Title: Danio rerio add2 – Adducin 2 (beta)

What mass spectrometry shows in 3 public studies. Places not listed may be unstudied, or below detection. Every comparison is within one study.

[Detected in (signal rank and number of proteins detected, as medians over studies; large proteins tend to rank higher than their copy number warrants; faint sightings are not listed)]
* embryo: #1500 of 7700 (1 study)
* larva: #1500 of 6000 (1 study)
* atrium: #2500 of 5300 (1 study)